# Pseudomonas aeruginosa 2-C-methyl-D-erythritol 4-phosphate cytidylyltransferase (ispD)

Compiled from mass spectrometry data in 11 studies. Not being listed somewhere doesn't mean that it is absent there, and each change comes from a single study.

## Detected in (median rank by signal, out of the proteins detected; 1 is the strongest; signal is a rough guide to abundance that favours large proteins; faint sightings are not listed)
  cultured cells — rank 1800 of 3100 (10 studies, middle half 1600 to 2100)
  cultured cells (Pseudomonas aeruginosa with Pseudomonas phage phiKZ) — rank 1900 of 3300 (1 study)

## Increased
  Pseudomonas aeruginosa UCBPP-PA14 cells in MOPS minimal medium; nutrient-replete growth vs 48 h nitrogen starvation: 3.4× (n=4)

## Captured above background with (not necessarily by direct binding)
  probe-labelled, biotin-enriched proteins from Pseudomonas aeruginosa PAO1 cells; heme probe IW02 vs DMSO: 2.2× (n=4)